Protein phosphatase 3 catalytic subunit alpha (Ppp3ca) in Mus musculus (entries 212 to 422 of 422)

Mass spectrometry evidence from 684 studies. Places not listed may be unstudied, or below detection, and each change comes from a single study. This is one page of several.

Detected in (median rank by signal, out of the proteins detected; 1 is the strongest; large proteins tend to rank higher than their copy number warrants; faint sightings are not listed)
natural killer cells: #1900 of 4600 (2 studies, 1300 to 2400)
lens: #1500 of 3100 (2 studies, 1100 to 2000)
epididymal white adipose tissue: #2100 of 5500 (4 studies, 1400 to 2400)
cardiomyocytes: #2100 of 5800 (2 studies, 1700 to 2500)
bone marrow-derived dendritic cells: #1500 of 2900 (2 studies, 1300 to 1700)
mesangial cells: #1700 of 3500 (1 study)
MEF cells: #2000 of 5100 (1 study)
3T3-L1 adipocytes: #1300 of 2200 (1 study)
RAW264.7 cells: #2100 of 5300 (3 studies, 1100 to 2200)
cerebrospinal fluid: #1300 of 1900 (3 studies, 860 to 1400)
calvarial osteoblasts: #2000 of 4800 (1 study)
submandibular gland: #1800 of 3900 (1 study)
small cell lung cancer cells: #2200 of 5700 (1 study)
cortical thymic epithelial cells: #1600 of 2900 (1 study)
KP-1 cells: #1800 of 3600 (1 study)
B16 cells: #2200 of 5600 (1 study)
GT1-7 cells: #1900 of 3700 (1 study)
testis: #2700 of 7200 (5 studies, 2400 to 3000)
bone marrow-derived dendritic cells (Mus musculus with Murine coronavirus): #1600 of 2600 (1 study)
intestinal organoids: #2300 of 5300 (2 studies)
sublingual gland: #2000 of 3900 (1 study)
CD4+ T cells: #2700 of 7100 (7 studies, 1800 to 3900)
back skin: #1900 of 3600 (1 study)
spleen T cells: #1800 of 3300 (1 study)
colon (Mus musculus with Citrobacter rodentium): #2200 of 4700 (1 study)
embryo head: #2800 of 7400 (1 study)
reprogrammed hepatocytes: #2000 of 3800 (1 study)
alveolar macrophages: #2100 of 4000 (1 study)
N9 microglia: #2700 of 6300 (1 study)
round spermatids: #2600 of 6100 (2 studies, 1900 to 3400)
pericytes: #2400 of 5000 (1 study)
kidney: #2600 of 5900 (15 studies, middle half 2200 to 3000)
liver: #2600 of 5400 (48 studies, middle half 2200 to 3000)
Hoxb8 progenitor cells: #2400 of 4800 (1 study)
peripheral nerve: #1900 of 2900 (1 study)
pancreatic epithelial cells: #2600 of 5400 (1 study)
CLU177 cells: #2300 of 4100 (1 study)
KPK cells: #2200 of 3700 (1 study)
cytotoxic T cells: #3000 of 6700 (4 studies, 1800 to 3600)
intestinal epithelial cells: #3200 of 7300 (1 study)
hepatocytes: #2800 of 5500 (2 studies, 1900 to 3700)
activated splenocytes: #2700 of 5000 (1 study)
somites: #3300 of 7500 (1 study)
Th2 cells: #3300 of 7200 (2 studies, 2400 to 4200)
pancreatic islets: #3400 of 7200 (4 studies, 2100 to 4400)
small intestine epithelium: #2600 of 4200 (2 studies, 2400 to 2800)
embryonic stem cells: #3200 of 6400 (9 studies, middle half 2800 to 3500)
lineage-negative bone marrow cells: #2600 of 4000 (1 study)
spermatocytes: #3400 of 7000 (1 study)
anterior presomitic mesoderm: #3600 of 7500 (1 study)
kidney tubules: #3300 of 6100 (2 studies, 2900 to 3700)
T cells: #3600 of 6800 (2 studies, 3200 to 3900)
posterior presomitic mesoderm: #3700 of 7400 (1 study)
colon epithelial cells: #3300 of 5800 (4 studies, 1600 to 4900)
colon epithelium (Mus musculus with Citrobacter rodentium): #3500 of 6300 (1 study)
head: #3400 of 5800 (1 study)
naive CD4+ T cells: #3000 of 4500 (1 study)
embryo: #3500 of 5700 (1 study)
B16-F10 cells: #4400 of 7400 (1 study)
CGR8 cells: #4200 of 6000 (1 study)

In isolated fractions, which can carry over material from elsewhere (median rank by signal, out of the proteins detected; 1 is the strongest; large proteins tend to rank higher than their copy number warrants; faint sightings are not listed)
hippocampus, cytosol: #43 of 7800 (1 study)
cerebral cortex, cytosol: #59 of 8200 (1 study)
hippocampus, P2 membrane fraction: #48 of 2900 (1 study)
cerebral cortex, synaptic fraction: #43 of 1700 (1 study)
hippocampus, soluble fraction: #41 of 1500 (1 study)
striatum synaptosomes, synaptosomes: #72 of 2500 (1 study)
cerebral cortex, synaptosomes: #120 of 6400 (2 studies, 84 to 160)
hippocampus, FACS-sorted mossy fiber synaptosomes: #82 of 2400 (1 study)
hippocampus, synaptosomes: #120 of 3900 (6 studies, 79 to 180)
striatum, synaptosomes: #180 of 7800 (1 study)
striatum, extracellular vesicles: #65 of 790 (1 study)
synaptosomes: #110 of 2300 (2 studies, 110 to 120)
cortical neuron neurites, neurites: #180 of 4500 (1 study)
brain, synaptic vesicles: #150 of 3100 (1 study)
cerebral cortex, synaptoneurosomes: #200 of 5500 (2 studies, 160 to 250)
cerebral cortex, synaptic membranes: #99 of 1100 (1 study)
cortical neuron soma, soma: #250 of 5800 (1 study)
striatum, crude synaptosomes: #100 of 830 (1 study)
brain, extracellular vesicles: #130 of 1300 (5 studies, 110 to 320)
striatum, synaptic membranes: #190 of 2700 (2 studies, 140 to 240)
brain, mitochondria: #180 of 2400 (3 studies, 160 to 280)
brain, synaptosomes: #160 of 1800 (1 study)
bone marrow neutrophils, neutrophil extracellular traps: #270 of 4600 (1 study)
inferior colliculus, synaptosome-enriched P2 fraction: #280 of 4700 (1 study)
brain, synaptoneurosomes: #280 of 4300 (1 study)
brain, membranes: #290 of 3700 (4 studies, 140 to 490)
bone marrow neutrophils, neutrophil extracellular traps (Mus musculus with SFTS virus): #320 of 4200 (1 study)
brain, nucleus: #280 of 3100 (1 study)
striatum, synaptic mitochondria: #170 of 1000 (1 study)
cerebellum, synaptic membranes: #310 of 3000 (1 study)
brain, amyloid plaques: #140 of 610 (1 study)
cortical neurons, axons: #210 of 1100 (1 study)
cortical neurons, membranes: #290 of 2100 (1 study)
bone marrow, cytoplasm: #580 of 7300 (1 study)
hippocampus, synaptic membranes: #370 of 2900 (1 study)
forebrain, integral membranes: #310 of 1900 (1 study)
skeletal muscle, cytosol: #270 of 1500 (1 study)
skeletal muscle, soluble fraction: #400 of 3100 (1 study)
prefrontal cortex, synaptic membranes: #400 of 3100 (1 study)
hippocampus, autophagic vesicles: #420 of 1800 (1 study)
brain, myelin: #410 of 1600 (1 study)
frontal cortex, synaptosomes: #570 of 3000 (1 study)
astrocytes, culture medium: #620 of 3400 (1 study)
brain and spinal cord, myelin: #750 of 4400 (1 study)
retina, membranes: #740 of 4200 (1 study)
spinal cord, insoluble fraction: #740 of 3800 (1 study)
gonadal white adipocytes, culture medium: #1000 of 6900 (1 study)
lung, extracellular vesicles: #760 of 3600 (1 study)
tail tendon, soluble fraction: #650 of 2600 (1 study)
dental epithelium, nucleus: #580 of 2000 (1 study)
lung, nuclear extract: #1100 of 7400 (1 study)
gastrocnemius muscle, soluble fraction: #910 of 4300 (1 study)
primary myoblasts, cytoplasm: #950 of 3800 (1 study)
E0771 LM2 cells, plasma membrane: #910 of 3300 (1 study)
retina photoreceptor segments, photoreceptor segments: #870 of 3000 (1 study)
small intestinal epithelial cells, cytosol: #1100 of 4900 (1 study)
C2C12 cells, cytoplasm: #1400 of 6900 (1 study)
heart left ventricle, soluble fraction: #1200 of 5500 (1 study)
brain endothelial cells, extracellular vesicles: #1200 of 4900 (1 study)
heart, membranes: #1300 of 4900 (1 study)
bone marrow, membranes: #1900 of 8500 (1 study)

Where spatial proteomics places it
cytoplasm: liver

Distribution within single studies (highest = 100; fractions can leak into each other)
telencephalon 100, cerebellum 55, lung 43, liver 42, down to kidney 29
brain 100, kidney 16, liver 10
hippocampus 100, cerebral cortex 80, cerebellum 43
brain 100, liver 10, kidney 10
brain 100, skeletal muscle 19, heart 7, lung 6, down to liver 2
dorsal spinal cord 100, sciatic nerve 58, dorsal root ganglion 39, paw skin 19
fractions of neural stem cells: cytosol 100, whole 59, nucleus 22
fractions of 4T1 cells: 2800 g pellet 100, large extracellular vesicles 88, blebbisomes 71, small extracellular vesicles 35, down to motile vesicles 30

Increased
rapamycin vs no rapamycin, both with anti-IgM + anti-CD40 + IL-4, in primary B cells from mouse lymph nodes, activated in culture: 1.7× (n=3)
4 weeks vs 1 week of age, in brain of C57BL/6J mice: 3.2× (n=9)
Lsd1 knockout vs wild type, in mouse CCE embryonic stem cells: 1.5× (n=4)
Elp3 knockout vs control, both DMSO, in mouse EPP2 pancreatic cancer cells with doxycycline-induced Cas9: 1.5× (n=5)
Ctu1 knockout vs control, both with 50 nM rapamycin, in mouse EPP2 pancreatic cancer cells with doxycycline-induced Cas9: 1.5× (n=5)
Elp3 knockout vs control, both with 50 nM rapamycin, in mouse EPP2 pancreatic cancer cells with doxycycline-induced Cas9: 1.7× (n=5)
50 nM rapamycin (40 h) vs DMSO in Ctu1 knockout cells, in mouse EPP2 pancreatic cancer cells with doxycycline-induced Cas9: 1.6× (n=5)
50 nM rapamycin (40 h) vs DMSO in Elp3 knockout cells, in mouse EPP2 pancreatic cancer cells with doxycycline-induced Cas9: 1.5× (n=5)
96 h vs 0 h, in mouse embryonic stem cell-derived gastruloids: 1.7× (n=3)
120 h vs 0 h, in mouse embryonic stem cell-derived gastruloids: 1.6× (n=3)
day 4 neutrophils vs day 0 progenitors, control cells, in neutrophils differentiated from mouse Hoxb8 cells for 4 days vs mouse Hoxb8 cell-derived progenitors, before differentiation: 3.3× (n=3)
Foxn1 overexpression vs GFP control, both in normoxia, in cultured mouse keratinocytes co-cultured with dermal fibroblasts: 1.5×
Foxn1 overexpression vs GFP control, both in hypoxia, in cultured mouse keratinocytes co-cultured with dermal fibroblasts: 1.8×
unilateral ureteral obstruction vs sham operation, in kidney of adult mice: 6.5× (n=5)
E15.5 vs E14, in neocortex lysate of CD-1 mice: 1.8× (n=3)
P0 vs E17, in neocortex lysate of CD-1 mice: 1.5× (n=3)
early diplotene vs late pachytene spermatocytes, in sorted male germ cells from mouse testis: 2.2× (n=3)
4 weeks vs 1 week of age, in spleen of C57BL/6J mice: 1.6× (n=10)
oim/oim vs wild type, C57BL/6J background, in tail tendon of 18-week-old female C57BL/6J mice, high-salt and SDS extract fraction: 3.6× (n=3)
NHWD870 (4 mg/kg, 3 weeks) vs untreated, in testis of six-week-old male C57 mice: 1.5× (n=3)

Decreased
low-quality vs standard-quality feeder layer, medium at 6 h, in conditioned medium of lethally irradiated mouse 3T3-J2 fibroblast feeder cells: 5.2× (n=3)
low-quality vs standard-quality feeder layer, medium at 16 h, in conditioned medium of lethally irradiated mouse 3T3-J2 fibroblast feeder cells: 1.7× (n=3)
LPS + IL-4 stimulation vs naive, in primary B cells from mouse lymph nodes, activated in culture: 1.8× (n=3)
activated vs naive, in primary B cells from mouse lymph nodes: 1.6× (n=3)
LPS and IL-4 (24 h) vs naive, in CD19+ B cells sorted from lymph nodes of adult C57BL/6 mice: 1.5× (n=3)
anti-CD40 + IL-4 (40 h) vs naive, in B cells purified from lymph nodes of adult C57BL/6 mice: 2× (n=3)
anti-IgM (40 h) vs naive, in B cells purified from lymph nodes of adult C57BL/6 mice: 2× (n=3)
anti-IgM + anti-CD40 (40 h) vs naive, in B cells purified from lymph nodes of adult C57BL/6 mice: 2.6× (n=3)
anti-IgM + anti-CD40 + IL-4 (40 h) vs naive, in B cells purified from lymph nodes of adult C57BL/6 mice: 3.4× (n=3)
anti-IgM + IL-4 (40 h) vs naive, in B cells purified from lymph nodes of adult C57BL/6 mice: 2.9× (n=3)
Candida albicans infection (5 days) vs PBS injection, in flow-sorted bone marrow neutrophils of adult mice: 1.7× (n=3)
CD3/CD28 stimulation for 48 h vs not stimulated, Foxk1 knockout, in CD8+ T cells from wild-type mice: 2.8× (n=4)
DSS colitis day 80 vs healthy, in decellularized extracellular matrix of colon from mice: 2.2× (n=5)
CYLD-deficient vs wild-type, day 4 of reprogramming, in mouse embryonic fibroblasts and early iPSC colonies during reprogramming with Yamanaka factors: 2× (n=3)
wild-type LSD1 rescue vs Lsd1 knockout, in mouse CCE embryonic stem cells: 1.3× (n=4)
COX10 knockout vs wild type, in gastrocnemius muscle of adult male mice: 1.7× (n=3)
LPS (24 h) vs untreated, in MARCKS knockout cells, in immortalized mouse macrophages with CRISPR MARCKS knockout: 1.5× (n=3)
wild-type Citrobacter rodentium infection vs uninfected, in intestinal epithelial cells isolated from the colon of mice: 1.5× (n=2)
young plasma sEV injection vs PBS injection, in kidney of 21-month-old male C57BL/6J mice: 1.3× (n=4)
AML1-ETO-driven vs MLL-AF9-driven leukemia, in leukemia stem cell-enriched GFP+Kit+ bone marrow cells from mice transplanted with LSK cells transduced with an oncogene: 2.1× (n=4)
valinomycin vs vehicle, in mouse NIH-3T3 fibroblasts: 2.6× (n=3)
Mfn2 knockout vs control, at 8 weeks, in YFP-high sorted Purkinje neurons of mice: 1.5× (n=3)
IFN-γ and LPS (24 h) vs untreated, in mouse RAW264.7 macrophage cell line: 2.3× (n=3, technical repeats)
early pachytene vs zygotene spermatocytes, in sorted male germ cells from mouse testis: 1.9× (n=3)
R6/2 vs non-carrier, both with astrocyte-targeted ZFP, in striatum of mice: 1.9× (n=3)

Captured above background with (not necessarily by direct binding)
anti-gephyrin antibody 3B11 pull-down vs control IgG pull-down, in pull-downs with anti-gephyrin or control binders from cortex and hippocampus lysates of adult C57BL/6J mice vs pull-downs with control IgG from cortex and hippocampus lysates of adult C57BL/6J mice: 6.1× (n=3, technical repeats)
anti-gephyrin DARPin-hFc 27F3 pull-down vs control DARPin E3_5-hFc pull-down, in pull-downs with anti-gephyrin or control binders from cortex and hippocampus lysates of adult C57BL/6J mice: 2.6× (n=3, technical repeats)
anti-gephyrin DARPin-hFc 27G2 pull-down vs control DARPin E3_5-hFc pull-down, in pull-downs with anti-gephyrin or control binders from cortex and hippocampus lysates of adult C57BL/6J mice: 3.3× (n=3, technical repeats)
Advillin-Cre TurboID vs Cre-negative control, both given biotin water, in streptavidin pull-downs from L3-L5 dorsal root ganglia of adult mice fed biotin water: 5× (n=8)
Homer1 intrabody-TurboID vs control TurboID, in biotinylated proteins captured from hippocampal CA1 pyramidal neurons of mice: 3.7× (n=4)
PSD95-FLAG pull-down vs no-FLAG control, in anti-FLAG pull-downs from hippocampus of P150 mice: 13× (n=3)
BIN1 isoform 1-TurboID vs cytosolic TurboID proximity labeling, in streptavidin pull-downs of TurboID-biotinylated proteins from hippocampus-cortex of adult C57BL/6J mice expressing TurboID in neurons after 5 days of biotin in drinking water: 3.3× (n=9)
BIN1 isoform 1-TurboID vs cytosolic TurboID proximity labeling, in streptavidin pull-downs of TurboID-biotinylated proteins from mouse N2a neuroblastoma cells stably expressing TurboID, labelled with 50 µM biotin for 30 min: 6× (n=3)
Advillin-Cre TurboID vs Cre-negative control, both given biotin water, in streptavidin pull-downs from plantar paw skin of adult mice fed biotin water: 5.9× (n=9)
neurofascin-155-TurboID proximity labelling vs no-TurboID control, in streptavidin pull-downs from sternocleidomastoid muscle of biotin-injected mice: quantified only in Nfasc-TurboID (n=2)

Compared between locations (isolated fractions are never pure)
MoVes vs large EVs, in extracellular vesicles from mouse 4T1 breast cancer cells: 3.4× lower (n=3)
brain capillary fraction vs whole brain lysate, in Mus musculus: 8.1× lower (n=4)
isolated brain endothelial cells vs full brain tissue, in Mus musculus: 15× lower (n=4)
cerebellum vs frontal cortex, in Mus musculus: 1.9× lower (n=8)
dorsal spinal cord vs dorsal root ganglia, in Mus musculus: 2.6× higher (n=6)
kidney vs brain, in Mus musculus: 6.4× lower (n=2)
kidney vs brain, in Mus musculus: 10× lower (n=2)
kidney vs liver, ZT4, in Mus musculus nuclear extract: 1.7× higher (n=3)
kidney vs liver, ZT7, in Mus musculus nuclear extract: 1.6× higher (n=3)
liver vs brain, in Mus musculus: 9.6× lower (n=2)
liver vs brain, in Mus musculus: 9.7× lower (n=2)
lung vs liver, ZT7, in Mus musculus nuclear extract: 9.6× higher (n=3)
lung vs liver, ZT10, in Mus musculus nuclear extract: 5× higher (n=3)
mesangial cells vs endothelial cells, in Mus musculus: 1.8× lower (n=5)
nucleus vs whole cell input, in mouse neural stem cells: 2.7× lower (n=4)
nucleus vs cytosol, in mouse neural stem cells: 4.2× lower (n=4)
podocytes vs endothelial cells, in Mus musculus: 1.6× lower (n=5)
outer nuclear layer vs photoreceptor segments, in control mice, in Mus musculus: 1.9× lower (n=6)
epithelial cell-enriched fraction vs whole jejunum tissue, in Mus musculus: 1.9× lower (n=9)
telencephalon vs cerebellum, in Mus musculus: 1.6× higher (n=4)
thymus vs spleen, in Mus musculus: quantified only in spleen (n=3)

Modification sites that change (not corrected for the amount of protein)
S462 phosphorylation (P63328): pilocarpine-induced status epilepticus vs mock treatment, both 4 h after, diazepam given to both, in hippocampus of adult male C57BL/6N mice: 1.6× higher (n=4)
S462 phosphorylation (P63328): pilocarpine-induced status epilepticus vs mock treatment, 4 h, both given diazepam, in hippocampus of adult male C57BL/6N mice: 2.5× higher (n=4)
S462 phosphorylation (P63328): low dose SKF vs vehicle, in striatum of mice: 1.8× higher (n=4)
S469 phosphorylation (P63328): high KCl (56 mM, 5 min) vs low KCl (5.6 mM, 5 min), in cultured hippocampal neurons from mouse embryos (DIV21): 2.6× higher (n=4)
S469 phosphorylation (P63328): pilocarpine-induced status epilepticus vs mock treatment, both 4 h after, diazepam given to both, in hippocampus of adult male C57BL/6N mice: 1.4× lower (n=4)